Title: TGGT1_272290, pyruvate dehydrogenase complex subunit PD-HE1Beta in Toxoplasma gondii [S7V366]

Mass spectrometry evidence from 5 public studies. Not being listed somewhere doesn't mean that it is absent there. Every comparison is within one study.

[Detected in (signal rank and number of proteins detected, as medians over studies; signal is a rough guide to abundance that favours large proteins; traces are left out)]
  tachyzoites — rank 860 of 4400 (3 studies, 710 to 1000)
  cultured cells — rank 800 of 2600 (1 study)

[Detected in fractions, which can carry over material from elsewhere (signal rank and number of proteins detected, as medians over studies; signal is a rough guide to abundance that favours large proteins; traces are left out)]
  tachyzoites, cytoskeleton — rank 240 of 980 (1 study)